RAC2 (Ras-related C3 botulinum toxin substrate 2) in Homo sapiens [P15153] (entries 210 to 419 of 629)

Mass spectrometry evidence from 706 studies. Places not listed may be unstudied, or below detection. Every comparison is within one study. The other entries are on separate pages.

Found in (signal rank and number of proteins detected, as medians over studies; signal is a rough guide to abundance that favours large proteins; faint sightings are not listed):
mural thrombus [rank 560 of 1700 (1 study)]
MDA-MB-435 cells [rank 620 of 2000 (1 study)]
acute myeloid leukemia cells [rank 900 of 4300 (1 study)]
hair shaft [rank 300 of 440 (1 study)]
aortic valve [rank 890 of 3800 (1 study)]
LPS141 cells [rank 1300 of 8200 (1 study)]
cervix [rank 320 of 460 (1 study)]
sperm [rank 970 of 4000 (5 studies, 380 to 3200)]
HUVEC [rank 1100 of 5400 (6 studies, 600 to 1800)]
urinary bladder [rank 1100 of 4600 (1 study)]
MDA-MB-231 cells [rank 1100 of 4600 (34 studies, middle half 780 to 1500)]
tumor interstitial fluid [rank 750 of 2200 (1 study)]
thoracic aorta [rank 1300 of 6800 (1 study)]
aortic endothelial cells [rank 1300 of 6100 (2 studies, 460 to 2000)]
limbal epithelial stem cells [rank 1100 of 4100 (1 study)]
colon [rank 1100 of 4300 (8 studies, middle half 670 to 1400)]
OCI cells [rank 880 of 2900 (1 study)]
K562 cells [rank 1300 of 6000 (22 studies, middle half 810 to 2500)]
dermal lymphatic endothelial cells [rank 1100 of 4600 (1 study)]
U1 cells (Homo sapiens with Human immunodeficiency virus 1) [rank 1400 of 6400 (1 study)]
colorectal adenoma [rank 1300 of 6300 (2 studies, 1200 to 1500)]
colon mucosa [rank 1000 of 3700 (4 studies, 470 to 1900)]
VM-Cub-1 cells [rank 840 of 2400 (1 study)]
ovarian tumor [rank 1500 of 7300 (3 studies, 680 to 2300)]
EBC-1 cells [rank 1200 of 5000 (2 studies)]
colorectal tumor [rank 1100 of 3600 (4 studies, 300 to 1800)]
PC-3 and PC-3M cells [rank 920 of 2600 (1 study)]
jejunal enteroids [rank 1500 of 6700 (1 study)]
epidermis [rank 790 of 1900 (1 study)]
seminal plasma [rank 520 of 780 (1 study)]
breast tumor [rank 1200 of 4400 (6 studies, 220 to 4100)]
HMC3 cells [rank 1700 of 8200 (1 study)]
NCI-H1975 cells [rank 1700 of 7900 (1 study)]
DLD-1 cells [rank 1800 of 8900 (3 studies, 960 to 4300)]
mesenchymal stem cells [rank 1600 of 6800 (3 studies, 810 to 2900)]
lung [rank 1100 of 3100 (9 studies, middle half 1000 to 1600)]
HPNE cells [rank 1300 of 4900 (1 study)]
chorionic villi [rank 740 of 1500 (1 study)]
melanoma tumor [rank 1000 of 2700 (1 study)]
semen [rank 810 of 1800 (1 study)]
imBMEP-A cells [rank 1100 of 3500 (1 study)]
A431 cells [rank 1500 of 6200 (4 studies, 1200 to 2200)]
bronchial epithelial cells (Homo sapiens with Severe acute respiratory syndrome coronavirus 2) [rank 1400 of 5400 (1 study)]
N/TERT keratinocytes [rank 1300 of 4700 (1 study)]
coronary artery endothelial cells [rank 1100 of 3100 (3 studies, 460 to 1500)]
ascending colon [rank 940 of 2300 (1 study)]
carotid artery [rank 920 of 2200 (1 study)]
PC-3 cells [rank 1500 of 5800 (8 studies, middle half 1200 to 1700)]
pancreatic tumor stroma [rank 880 of 1900 (1 study)]
SCC61 cells [rank 1200 of 3300 (1 study)]
liver [rank 1500 of 4800 (14 studies, middle half 1000 to 1600)]
low-grade serous ovarian carcinoma cell lines [rank 1600 of 5500 (1 study)]
SK-HEP-1 cells [rank 1300 of 3600 (1 study)]
MOLT-4 cells [rank 1600 of 5600 (2 studies, 1100 to 2000)]
pancreatic tumor [rank 1900 of 7600 (3 studies, 910 to 3500)]
pancreatic ductal adenocarcinoma cells [rank 820 of 1400 (1 study)]
OVCAR-8 cells [rank 1700 of 6000 (1 study)]
dermal fibroblasts [rank 1600 of 5800 (6 studies, 610 to 5500)]
nasal mucosa [rank 1400 of 4000 (1 study)]
MCF10A cells [rank 1600 of 5600 (9 studies, middle half 1500 to 1800)]
gingiva [rank 840 of 1400 (1 study)]
3D bone model [rank 1300 of 3300 (1 study)]
ECRF24 cells [rank 1300 of 3300 (1 study)]
CFPAC-1 cells [rank 1100 of 2300 (1 study)]
bronchial epithelial cells (Homo sapiens with Severe acute respiratory syndrome-related coronavirus) [rank 1700 of 5400 (1 study)]
ACH-3P cells [rank 1200 of 2600 (1 study)]
786-O cells [rank 940 of 1600 (1 study)]
myotubes [rank 1600 of 4800 (1 study)]
Panc 10.05 cells [rank 1800 of 5500 (1 study)]
SeAx cells [rank 1400 of 3500 (1 study)]
KGN cells [rank 1500 of 4100 (3 studies, 1300 to 1800)]
BxPC-3 cells [rank 1400 of 3300 (3 studies, 790 to 1400)]
luminal progenitor cells [rank 1800 of 5800 (1 study)]
gastric tumor tissue [rank 930 of 1500 (1 study)]
skin fibroblasts [rank 1700 of 5100 (4 studies, 1300 to 2500)]
soleus muscle [rank 1900 of 5800 (1 study)]
skin organoid epidermis [rank 2100 of 7100 (1 study)]
Caki-1 cells [rank 1200 of 2200 (1 study)]
HBEC3-KT cells [rank 1700 of 4600 (1 study)]
JeKo-1 cells [rank 1800 of 5500 (1 study)]
JJN-3 cells [rank 2300 of 8400 (1 study)]
thyroid gland [rank 1600 of 4000 (3 studies, 660 to 2200)]
lymph node [rank 1100 of 2000 (1 study)]
ovarian carcinoma [rank 1700 of 4400 (1 study)]
bone marrow mesenchymal stem cells [rank 1300 of 2900 (2 studies, 1200 to 1500)]
femoral artery [rank 1500 of 3600 (1 study)]
T24 cells [rank 1700 of 4400 (4 studies, 240 to 3600)]
pancreatic stellate cells [rank 1600 of 4200 (1 study)]
B cells [rank 1700 of 4400 (2 studies, 62 to 3300)]
intestine [rank 1200 of 2200 (1 study)]
pancreatic stroma [rank 1900 of 5300 (1 study)]
uterine fluid [rank 1300 of 2400 (1 study)]
lymphoblastoid cells [rank 1600 of 3600 (2 studies, 840 to 2300)]
bronchial epithelial cells [rank 1600 of 3700 (3 studies, 1200 to 1600)]
pancreatic tumor epithelium [rank 1500 of 3200 (1 study)]
SQ20B cells [rank 1500 of 3200 (1 study)]
HPAC cells [rank 1300 of 2400 (1 study)]
fibroblasts [rank 1900 of 4700 (3 studies, 1500 to 2700)]
podocytes [rank 1400 of 2700 (2 studies, 1300 to 1500)]
HFE145 cells [rank 1300 of 2400 (1 study)]
internal thoracic artery endothelial cells [rank 1500 of 3000 (1 study)]
HT-29 cells [rank 2600 of 8600 (2 studies, 420 to 4700)]
Merkel cell carcinoma xenograft tumor (Homo sapiens with Mus musculus) [rank 2800 of 11000 (1 study)]
metastatic tumor [rank 1300 of 2100 (1 study)]
A431/CCKBR cells [rank 1700 of 3500 (1 study)]
urine [rank 1400 of 2500 (2 studies, 1300 to 1500)]
H1975 cells [rank 1600 of 3000 (1 study)]
SNU-423 cells [rank 2300 of 6600 (1 study)]
granulosa cells [rank 2200 of 5700 (1 study)]
intestinal organoid monolayers (Homo sapiens with microbial community) [rank 2300 of 6300 (1 study)]
SUM159PT cells [rank 2200 of 5600 (4 studies, 1100 to 4400)]
HCT116 cells [rank 2300 of 6000 (19 studies, middle half 2000 to 3000)]
HFF-1 cells [rank 2000 of 4700 (2 studies, 1100 to 2900)]
colorectal cancer organoids [rank 2400 of 6400 (1 study)]
skeletal muscle [rank 1500 of 2500 (2 studies, 810 to 2200)]
tumor [rank 2400 of 6200 (1 study)]
testis [rank 1300 of 2000 (1 study)]
lung tumor [rank 2100 of 4700 (5 studies, 540 to 2200)]
cultured cancer cells [rank 2700 of 8300 (1 study)]
enteroids [rank 2400 of 6300 (1 study)]
JSQ-3 cells [rank 1700 of 3300 (1 study)]
breast [rank 2300 of 5900 (3 studies, 500 to 2900)]
osteoblasts [rank 2600 of 7100 (1 study)]
fibroblastic foci [rank 1600 of 2700 (1 study)]
pericytes [rank 2500 of 6500 (1 study)]
N/TERT-1 keratinocytes [rank 2600 of 6900 (1 study)]
tumor pericytes [rank 2300 of 5600 (1 study)]
PL45 cells [rank 1500 of 2500 (1 study)]
craniopharyngioma [rank 1900 of 3600 (1 study)]
urothelial cells [rank 2700 of 7500 (1 study)]
RPTEC/TERT1 cells [rank 1600 of 2700 (1 study)]
urothelial cells (Homo sapiens with BK polyomavirus) [rank 2800 of 7500 (1 study)]
visceral adipose tissue [rank 1600 of 2500 (1 study)]
OKF6/TERT1 cells [rank 2100 of 4100 (1 study)]
OCI-Ly1 cells [rank 2900 of 7900 (1 study)]
SK-MEL-147 cells [rank 2900 of 8000 (1 study)]
pericytes (Homo sapiens with Human immunodeficiency virus 1 with Severe acute respiratory syndrome coronavirus 2) [rank 2600 of 6500 (1 study)]
KBM-7 cells [rank 2800 of 7500 (1 study)]
glioblastoma cells [rank 2300 of 4800 (4 studies, 1400 to 4900)]
pericytes (Homo sapiens with Severe acute respiratory syndrome coronavirus 2) [rank 2700 of 6500 (1 study)]
mitral valve [rank 1800 of 3000 (1 study)]
coronary artery smooth muscle cells [rank 2100 of 4000 (1 study)]
A549 cells (Homo sapiens with Influenza A virus) [rank 3100 of 8600 (1 study)]
pancreatic cancer cell lines [rank 2000 of 3500 (1 study)]
MDA-MB-231-LM2 cells [rank 2500 of 5600 (1 study)]
HPDE cells [rank 1700 of 2500 (1 study)]
DAOY cells [rank 2600 of 5900 (2 studies, 1000 to 4300)]
U2OS cells [rank 3100 of 8100 (4 studies, 2400 to 6700)]
endothelial cells [rank 2300 of 4300 (1 study)]
SW620 cells [rank 3000 of 7300 (2 studies, 720 to 5300)]
THP-1 macrophages (Homo sapiens with Vaccinia virus) [rank 3000 of 7200 (1 study)]
OECM-1 cells [rank 2900 of 6700 (1 study)]
HSC-6 cells [rank 2000 of 3200 (1 study)]
T47D cells [rank 2500 of 4800 (1 study)]
intestinal epithelial cell monolayers [rank 2700 of 5500 (1 study)]
SW480 cells [rank 3400 of 8500 (3 studies, 1000 to 3900)]
skeletal muscle myotubes [rank 2200 of 3600 (1 study)]
placental villi (Homo sapiens with Zika virus) [rank 2100 of 3200 (1 study)]
HaCaT cells [rank 3100 of 7100 (4 studies, 1100 to 4000)]
PEO1 cells [rank 3000 of 6300 (1 study)]
HK-2 cells (Homo sapiens with Severe acute respiratory syndrome coronavirus 2) [rank 2500 of 4300 (1 study)]
MDA-MB-468 cells [rank 3500 of 8800 (2 studies, 3100 to 4000)]
heart left ventricle [rank 2800 of 5500 (1 study)]
NCI-H929 cells [rank 3500 of 8500 (1 study)]
placental villi [rank 2200 of 3200 (1 study)]
BJ-5ta cells [rank 3100 of 6400 (1 study)]
germinal vesicle oocytes [rank 3000 of 6000 (1 study)]
Hs 578T cells [rank 2900 of 5600 (2 studies, 2300 to 3600)]
BT-549 cells [rank 2700 of 4800 (1 study)]
SNU-C5 cells (Homo sapiens with Escherichia coli) [rank 3800 of 9100 (1 study)]
SK-N-BE(2) cells [rank 3500 of 7600 (1 study)]
2-cell embryo [rank 3200 of 6100 (1 study)]
pancreatic cancer cells [rank 3200 of 6300 (1 study)]
valve interstitial cells [rank 3700 of 7600 (1 study)]
exocrine pancreas parenchyma [rank 3200 of 5900 (1 study)]
HFF-1 cells (Homo sapiens with Human betaherpesvirus 5) [rank 3000 of 5100 (1 study)]
HPAF-II cells [rank 3000 of 4900 (1 study)]
DKFZ-BT66 cells [rank 3200 of 5700 (1 study)]
SNU-C5 cells [rank 3800 of 8000 (1 study)]
BT40 cells [rank 2900 of 4600 (1 study)]
Huh7 xenograft tumor (Homo sapiens with Mus musculus) [rank 2800 of 4400 (1 study)]
bone marrow mesenchymal stromal cells [rank 3000 of 4800 (2 studies, 2000 to 4000)]
AC16 cells (Homo sapiens with Severe acute respiratory syndrome coronavirus 2) [rank 2800 of 4400 (1 study)]
T2 cells [rank 3000 of 4700 (1 study)]
Calu-3 cells (Homo sapiens with Severe acute respiratory syndrome coronavirus 2) [rank 3800 of 7500 (2 studies, 2800 to 4700)]
metastatic pancreatic ductal adenocarcinoma tumor [rank 3700 of 7000 (1 study)]
HFFF-TERT fibroblasts (Homo sapiens with human cytomegalovirus) [rank 3400 of 5800 (1 study)]
BT-474 cells [rank 3900 of 7300 (2 studies, 2600 to 5200)]
BLM cells [rank 4000 of 7700 (1 study)]
Calu-3 cells [rank 4000 of 7400 (2 studies, 3600 to 4400)]
astrocytes (Homo sapiens with Human immunodeficiency virus 1 with Severe acute respiratory syndrome coronavirus 2) [rank 3500 of 5600 (1 study)]
EA.hy926 cells [rank 4100 of 7900 (2 studies, 2000 to 6200)]
giant cell tumor of bone cells [rank 3900 of 7000 (1 study)]
HFFF2 cells [rank 3800 of 6700 (1 study)]
astrocytes (Homo sapiens with Severe acute respiratory syndrome coronavirus 2) [rank 3500 of 5600 (1 study)]
HCCLM3 cells [rank 3600 of 5800 (1 study)]
Huh7 cells [rank 4300 of 8500 (2 studies, 1800 to 6800)]
interventricular septum [rank 3500 of 5400 (1 study)]
astrocytes [rank 3600 of 5600 (1 study)]
right atrium [rank 3600 of 5300 (1 study)]
A673 cells [rank 3900 of 6300 (1 study)]
DKFZ-BT40 cells [rank 3700 of 5600 (1 study)]
OVCAR-3 cells [rank 4700 of 8700 (2 studies, 4300 to 5000)]
pleura [rank 3800 of 5500 (1 study)]
HFFF2 cells (Homo sapiens with Human betaherpesvirus 5) [rank 4200 of 6800 (1 study)]
colon organoids [rank 4400 of 7500 (1 study)]
colon goblet cells [rank 4200 of 6800 (1 study)]
MRC-5 cells (Homo sapiens with Simian adenovirus Y25 with Severe acute respiratory syndrome coronavirus 2) [rank 4000 of 5900 (1 study)]
medulloblastoma [rank 4700 of 8200 (1 study)]
medulloblastoma tumor [rank 4800 of 8300 (1 study)]